# pldA – Phospholipase A1 in Escherichia coli

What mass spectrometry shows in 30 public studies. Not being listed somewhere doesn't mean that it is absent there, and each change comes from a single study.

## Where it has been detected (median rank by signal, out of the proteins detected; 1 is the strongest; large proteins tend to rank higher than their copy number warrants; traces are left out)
  cultured cells (Escherichia coli with Escherichia phage hildybeyeler): #1000 of 2400 (1 study)
  cultured cells (Escherichia coli with Escherichia virus T7): #1300 of 2700 (1 study)
  cultured cells: #1100 of 2100 (18 studies, middle half 990 to 1400)
  biofilm: #1400 of 2100 (2 studies, 1200 to 1600)

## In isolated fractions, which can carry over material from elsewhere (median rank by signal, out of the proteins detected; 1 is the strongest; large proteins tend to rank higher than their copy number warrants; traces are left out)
  cultured cells, extracellular vesicles: #98 of 660 (2 studies, 63 to 130)
  cultured cells, membrane vesicles, gradient fraction 10: #170 of 1100 (1 study)
  cultured cells, membrane vesicles: #210 of 1500 (1 study)
  cultured cells, membrane vesicles, gradient fraction 8: #250 of 2000 (1 study)
  cultured cells, membrane vesicles, gradient fraction 7: #350 of 2000 (1 study)
  cultured cells, membrane vesicles, gradient fraction 11: #390 of 1900 (1 study)
  cultured cells, membranes: #450 of 2000 (1 study)
  cultured cells, membrane vesicles, gradient fraction 6: #510 of 2000 (1 study)

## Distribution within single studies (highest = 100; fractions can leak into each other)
  fractions of cultured cells: membrane vesicles 100, membrane vesicles, gradient fraction 8 98, membrane vesicles, gradient fraction 10 90, membrane vesicles, gradient fraction 7 72, down to membrane vesicles, gradient fraction 3 7
  fractions of cultured cells: Tris/Triton X-100-soluble fraction 100

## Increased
  Escherichia coli W3110 Δrha cells carrying a rhamnose-inducible expression vector, grown in LB; periplasmic hGH production (DsbA signal peptide) vs empty vector: 2.4x (n=3)
  Escherichia coli W3110 Δrha cells carrying a rhamnose-inducible expression vector, grown in LB; periplasmic hGH production (Hbp signal peptide) vs empty vector: 2x (n=3)
  Escherichia coli W3110 Δrha cells carrying a rhamnose-inducible expression vector, grown in LB; periplasmic hGH production (OmpA signal peptide) vs empty vector: 2.4x (n=3)
  Escherichia coli W3110 Δrha cells carrying a rhamnose-inducible expression vector, grown in LB; periplasmic hGH production (PhoA signal peptide) vs empty vector: 2.4x (n=3)
  Escherichia coli ATCC 25922 grown to early stationary phase in Mueller-Hinton broth; nitroxoline-resistant mutant M7 vs wild type: 1.6x (n=4)
  Escherichia coli K-12 MG1655 cultures; 5x rnpA49 amplification vs rnpA49 parent, both at 40 C: 4.3x (n=2)
  engineered formatotrophic Escherichia coli K4 strains carrying the mevalonate pathway plasmid; evolved K4Me1 vs K4e parental strain, during mevalonate production: 3.4x (n=4)
  engineered formatotrophic Escherichia coli K4 strains carrying the mevalonate pathway plasmid; evolved K4Me2 vs K4e parental strain, during mevalonate production: 3.9x (n=4)
  engineered formatotrophic Escherichia coli K4 strains; K4M* strain vs K4e parental strain: quantified only in K4M* (n=3)
  engineered formatotrophic Escherichia coli K4 strains; evolved K4Me1 vs K4e parental strain: quantified only in K4Me1 (n=3)
  engineered formatotrophic Escherichia coli K4 strains; evolved K4Me2 vs K4e parental strain: quantified only in K4Me2 (n=3)

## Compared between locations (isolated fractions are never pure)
  Escherichia coli K-12 MG1655 cells grown in LB to early stationary phase; Tris/Triton X-100-soluble fraction vs Tris-soluble fraction: quantified only in Triton-soluble (n=3)